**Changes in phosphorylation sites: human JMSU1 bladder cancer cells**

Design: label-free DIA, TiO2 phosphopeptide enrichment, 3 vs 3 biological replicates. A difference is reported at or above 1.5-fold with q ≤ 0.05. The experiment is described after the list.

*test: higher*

| Gene | Residue | Accession | Protein | Fold change | Consistent replicates |
| --- | --- | --- | --- | --- | --- |
| MET | Y1234 | P08581 | Hepatocyte growth factor receptor | 27× | 3/3 |
| ZNF185 | Y581 | O15231 | Zinc finger protein 185 | 21× | 3/3 |
| PKM | Y370 | P14618 | Pyruvate kinase PKM | 18× | 3/3 |
| AHNAK | Y715 | Q09666 | Neuroblast differentiation-associated protein AHNAK | 18× | 3/3 |
| ARHGAP5 | S1195 | Q13017 | Rho GTPase-activating protein 5 | 16× | 3/3 |
| ARHGAP5 | S1202 | Q13017 | Rho GTPase-activating protein 5 | 16× | 3/3 |
| CAV1 | Y6 | Q03135 | Caveolin-1 | 16× | 3/3 |
| HMGA2 | S44 | P52926 | High mobility group protein HMGI-C | 15× | 3/3 |
| ARHGAP35 | S589 | Q9NRY4 | Rho GTPase-activating protein 35 | 14× | 3/3 |
| IRS2 | S1174 | Q9Y4H2 | Insulin receptor substrate 2 | 14× | 3/3 |
| EIF4B | Y211 | P23588 | Eukaryotic translation initiation factor 4B | 13× | 3/3 |
| AHNAK | Y1469 | Q09666 | Neuroblast differentiation-associated protein AHNAK | 13× | 3/3 |
| MET | S988 | P08581 | Hepatocyte growth factor receptor | 12× | 3/3 |
| LDHB | Y240 | P07195 | L-lactate dehydrogenase B chain | 11× | 3/3 |
| SND1 | Y109 | Q7KZF4 | Staphylococcal nuclease domain-containing protein 1 | 11× | 3/3 |
| AKAP12 | S598 | Q02952 | A-kinase anchor protein 12 | 10× | 3/3 |
| SRGAP1 | S835 | Q7Z6B7 | SLIT-ROBO Rho GTPase-activating protein 1 | 9.8× | 3/3 |
| EHBP1 | S1058 | Q8NDI1 | EH domain-binding protein 1 | 9.3× | 3/3 |
| TMCC3 | S216 | Q9ULS5 | Transmembrane and coiled-coil domain protein 3 | 8.9× | 3/3 |
| CAVIN1 | Y308 | Q6NZI2 | Caveolae-associated protein 1 | 8.9× | 3/3 |
| ANXA2 | Y188 | P07355 | Annexin A2 | 8× | 3/3 |
| AHNAK | Y836 | Q09666 | Neuroblast differentiation-associated protein AHNAK | 7.6× | 3/3 |
| ELK3 | S115 | P41970 | ETS domain-containing protein Elk-3 | 7.2× | 3/3 |
| MAP3K3 | S340 | Q99759 | Mitogen-activated protein kinase kinase kinase 3 | 6.8× | 3/3 |
| MAP3K3 | S337 | Q99759 | Mitogen-activated protein kinase kinase kinase 3 | 6.7× | 3/3 |
| DOCK4 | S1808 | Q8N1I0 | Dedicator of cytokinesis protein 4 | 6.7× | 3/3 |
| ANXA2 | Y30 | P07355 | Annexin A2 | 6.1× | 3/3 |
| DOCK4 | S1815 | Q8N1I0 | Dedicator of cytokinesis protein 4 | 5.9× | 3/3 |
| NAV3 | S1245 | Q8IVL0 | Neuron navigator 3 | 5.9× | 3/3 |
| CALM1 | Y100 | P0DP23 | Calmodulin-1 | 5.9× | 3/3 |
| EZR | Y424 | P15311 | Ezrin | 5.8× | 3/3 |
| PPP1R13L | S113 | Q8WUF5 | RelA-associated inhibitor | 5.7× | 3/3 |
| CDK1 | S39 | P06493 | Cyclin-dependent kinase 1 | 5.6× | 3/3 |
| PALM2AKAP2 | S393 | Q9Y2D5 | PALM2-AKAP2 fusion protein | 5.2× | 3/3 |
| ELK3 | S173 | P41970 | ETS domain-containing protein Elk-3 | 5.1× | 3/3 |
| ERRFI1 | S461 | Q9UJM3 | ERBB receptor feedback inhibitor 1 | 5.1× | 3/3 |
| EHBP1 | S710 | Q8NDI1 | EH domain-binding protein 1 | 5× | 3/3 |
| UAP1 | Y125 | Q16222 | UDP-N-acetylhexosamine pyrophosphorylase | 5× | 3/3 |
| ERRFI1 | S249 | Q9UJM3 | ERBB receptor feedback inhibitor 1 | 4.9× | 3/3 |
| DLG3 | Y673 | Q92796 | Disks large homolog 3 | 4.8× | 3/3 |
| CAV1 | Y42 | Q03135 | Caveolin-1 | 4.8× | 3/3 |
| YES1 | Y446 | P07947 | Tyrosine-protein kinase Yes | 4.6× | 3/3 |
| BCAR3 | S83 | O75815 | Breast cancer anti-estrogen resistance protein 3 | 4.5× | 2/2 |
| EGFR | T693 | P00533 | Epidermal growth factor receptor | 4.4× | 3/3 |
| BNC1 | S989 | Q01954 | Zinc finger protein basonuclin-1 | 4.3× | 3/3 |
| NIBAN2 | S692 and/or S696 | Q96TA1 | Protein Niban 2 | 4.3× | 3/3 |
| HRH1 | S275 | P35367 | Histamine H1 receptor | 4.2× | 3/3 |
| FOSL1 | S101 | P15407 | Fos-related antigen 1 | 4.1× | 3/3 |
| CPEB4 | S252 | Q17RY0 | Cytoplasmic polyadenylation element-binding protein 4 | 4× | 3/3 |
| MAST4 | S1419 | O15021 | Microtubule-associated serine/threonine-protein kinase 4 | 3.9× | 3/3 |
| MPRIP | S619 | Q6WCQ1 | Myosin phosphatase Rho-interacting protein | 3.9× | 3/3 |
| FGD4 | S702 | Q96M96 | FYVE, RhoGEF and PH domain-containing protein 4 | 3.8× | 3/3 |
| DBNL | S232 | Q9UJU6 | Drebrin-like protein | 3.7× | 3/3 |
| DTX3L | S202 | Q8TDB6 | E3 ubiquitin-protein ligase DTX3L | 3.7× | 3/3 |
| FAM110A | S78 | Q9BQ89 | Protein FAM110A | 3.6× | 3/3 |
| CARMIL2 | S1246 | Q6F5E8 | Capping protein, Arp2/3 and myosin-I linker protein 2 | 3.6× | 3/3 |
| PRDM8 | S375 | Q9NQV8 | PR domain zinc finger protein 8 | 3.5× | 3/3 |
| JUN | S58 | P05412 | Transcription factor Jun | 3.5× | 3/3 |
| RAB35 | Y5 | Q15286 | Ras-related protein Rab-35 | 3.5× | 3/3 |
| CAMSAP2 | S936 | Q08AD1 | Calmodulin-regulated spectrin-associated protein 2 | 3.4× | 3/3 |
| ARHGAP35 | Y1105 | Q9NRY4 | Rho GTPase-activating protein 35 | 3.3× | 3/3 |
| AKAP12 | S1674 | Q02952 | A-kinase anchor protein 12 | 3.3× | 3/3 |
| ARHGEF7 | S694 | Q14155 | Rho guanine nucleotide exchange factor 7 | 3.2× | 3/3 |
| TSC22D4 | S279 | Q9Y3Q8 | TSC22 domain family protein 4 | 3.2× | 3/3 |
| KIAA1671 | S1757 | Q9BY89 | Uncharacterized protein KIAA1671 | 3.2× | 3/3 |
| TLN1 | Y26 | Q9Y490 | Talin-1 | 3.2× | 3/3 |
| CENPE | S2639 | Q02224 | Centromere-associated protein E | 3.2× | 3/3 |
| ERRFI1 | S326 | Q9UJM3 | ERBB receptor feedback inhibitor 1 | 3.1× | 3/3 |
| RPLP0 | Y24 | P05388 | Large ribosomal subunit protein uL10 | 3.1× | 3/3 |
| GATAD2A | S546 | Q86YP4 | Transcriptional repressor p66-alpha | 3× | 3/3 |
| RANBP2 | S955 | P49792 | E3 SUMO-protein ligase RanBP2 | 3× | 3/3 |
| SLAIN2 | S377 | Q9P270 | SLAIN motif-containing protein 2 | 2.9× | 3/3 |
| TPX2 | S738 | Q9ULW0 | Targeting protein for Xklp2 | 2.9× | 3/3 |
| SLCO4A1 | S40 | Q96BD0 | Solute carrier organic anion transporter family member 4A1 | 2.7× | 3/3 |
| NFKB1 | S903 | P19838 | Nuclear factor NF-kappa-B p105 subunit | 2.7× | 3/3 |
| TACC1 | S287 | O75410 | Transforming acidic coiled-coil-containing protein 1 | 2.7× | 3/3 |
| COBLL1 | S911 | Q53SF7 | Cordon-bleu protein-like 1 | 2.6× | 3/3 |
| KATNIP | S790 | O60303 | Katanin-interacting protein | 2.6× | 3/3 |

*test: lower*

| Gene | Site | Accession | Name | Fold change | Consistent replicates |
| --- | --- | --- | --- | --- | --- |
| PAK2 | T143 | Q13177 | Serine/threonine-protein kinase PAK 2 | 44× | 3/3 |
| CAVIN2 | S16 | O95810 | Caveolae-associated protein 2 | 18× | 3/3 |
| CCNL2 | S369 | Q96S94 | Cyclin-L2 | 10× | 3/3 |
| UBR5 | S1549 | O95071 | E3 ubiquitin-protein ligase UBR5 | 9.6× | 3/3 |
| IRS2 | S1176 | Q9Y4H2 | Insulin receptor substrate 2 | 9.4× | 3/3 |
| ZRSR2 | S384 | Q15696 | U2 small nuclear ribonucleoprotein auxiliary factor 35 kDa subunit-related protein 2 | 8.4× | 2/2 |
| ZBTB44 | S194 | Q8NCP5 | Zinc finger and BTB domain-containing protein 44 | 7.3× | 3/3 |
| NHSL3 | S669 | Q9P206 | NHS-like protein 3 | 7.2× | 3/3 |
| SHROOM3 | S910 | Q8TF72 | Protein Shroom3 | 6.8× | 3/3 |
| GAB1 | S266 | Q13480 | GRB2-associated-binding protein 1 | 6.6× | 2/2 |
| PARD3B | S971 and/or S973 | Q8TEW8 | Partitioning defective 3 homolog B | 6.1× | 2/2 |
| SNRNP27 | S132 | Q8WVK2 | U4/U6.U5 small nuclear ribonucleoprotein 27 kDa protein | 6.1× | 3/3 |
| TMEM40 | S137 | Q8WWA1 | Transmembrane protein 40 | 5.3× | 3/3 |
| ACSS2 | S28 | Q9NR19 | Acetyl-coenzyme A synthetase, cytoplasmic | 5.3× | 3/3 |
| CLDN11 | S198 | O75508 | Claudin-11 | 4.9× | 3/3 |
| OXTR | S366 | P30559 | Oxytocin receptor | 4.9× | 3/3 |
| CDK18 | S89 | Q07002 | Cyclin-dependent kinase 18 | 4.8× | 3/3 |
| MACF1 | S4521 | Q9UPN3 | Microtubule-actin cross-linking factor 1, isoforms 1/2/3/4/5 | 4.7× | 3/3 |
| MYO18A | S83 | Q92614 | Unconventional myosin-XVIIIa | 4.6× | 3/3 |
| ANKRD63 | S193 and/or S203 | C9JTQ0 | Ankyrin repeat domain-containing protein 63 | 4.2× | 3/3 |
| MYO18A | S1970 | Q92614 | Unconventional myosin-XVIIIa | 4× | 3/3 |
| AFDN | S1172 | P55196 | Afadin | 3.9× | 2/2 |
| RAB34 | T101 | P0DI83 | Ras-related protein Rab-34, isoform NARR | 3.9× | 3/3 |
| NHERF1 | S269 | O14745 | Na(+)/H(+) exchange regulatory cofactor NHE-RF1 | 3.8× | 2/2 |
| MYO18A | S2007 | Q92614 | Unconventional myosin-XVIIIa | 3.7× | 3/3 |
| PHLDB1 | S678 | Q86UU1 | Pleckstrin homology-like domain family B member 1 | 3.6× | 3/3 |
| POLR1F | T322 | Q3B726 | DNA-directed RNA polymerase I subunit RPA43 | 3.4× | 3/3 |
| IRS1 | S629 | P35568 | Insulin receptor substrate 1 | 3.4× | 3/3 |
| GAB1 | Y627 | Q13480 | GRB2-associated-binding protein 1 | 3.3× | 3/3 |
| CEP72 | S404 | Q9P209 | Centrosomal protein of 72 kDa | 3.3× | 3/3 |
| UHRF1 | S287 | Q96T88 | E3 ubiquitin-protein ligase UHRF1 | 3.2× | 3/3 |
| LRIG3 | S1079 | Q6UXM1 | Leucine-rich repeats and immunoglobulin-like domains protein 3 | 3.1× | 3/3 |
| ARHGEF28 | S1481 | Q8N1W1 | Rho guanine nucleotide exchange factor 28 | 3.1× | 3/3 |
| RAB34 | S13 | P0DI83 | Ras-related protein Rab-34, isoform NARR | 2.8× | 3/3 |
| PATJ | S645 | Q8NI35 | InaD-like protein | 2.8× | 3/3 |

The comparison: erdafitinib-resistant vs parental. JMSU1 is a human bladder cancer cell line driven by FGFR1 amplification. Erdafitinib blocks FGFR kinases. Cells made resistant by nine weeks of continuous erdafitinib exposure were compared with parental cells after phosphopeptide enrichment on titanium dioxide and label-free mass spectrometry.

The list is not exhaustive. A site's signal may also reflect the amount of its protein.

The activation-loop tyrosine Y1234 of the MET receptor shows the strongest rise, and tyrosine sites on known kinase substrates such as annexin A2, caveolin-1 and AHNAK also rise. Two sites on the MET adaptor GAB1 are lower. These values are not corrected for protein amount, so some site changes, including those on MET itself, partly reflect changes in total protein level.